**lipl-5 – Lipase lipl-5 in Caenorhabditis elegans**

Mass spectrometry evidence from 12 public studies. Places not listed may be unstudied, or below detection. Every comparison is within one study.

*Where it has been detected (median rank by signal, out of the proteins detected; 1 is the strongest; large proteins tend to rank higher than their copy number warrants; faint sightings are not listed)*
- intestine  #660 of 2100 (1 study)
- whole organism  #1800 of 4500 (3 studies, 290 to 2700)
- whole animal  #1800 of 3600 (2 studies, 1200 to 2400)
- L4 larva  #2800 of 6000 (1 study)
- whole body  #2900 of 5100 (5 studies, 1200 to 2900)
- young adult  #3200 of 5200 (2 studies, 3000 to 3400)

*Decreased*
- whole adult C. elegans worms; day 5 vs day 1 of adulthood, wild type: 3.1x (n=4)
- whole adult C. elegans worms; day 15 vs day 1 of adulthood, wild type: 5.5x (n=4)
- whole adult Caenorhabditis elegans worms fed E. coli HT115; tif-1A RNAi vs control RNAi at adult day 12: 2.2x (n=5)

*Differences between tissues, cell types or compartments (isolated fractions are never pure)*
- Caenorhabditis elegans; gonad vs intestine, single-worm tissue: 40x lower (n=6)
- Caenorhabditis elegans; gonad vs intestine, tissue pooled from five worms: 8.4x lower (n=4)
- Caenorhabditis elegans; gonad vs intestine: 12x lower (n=3)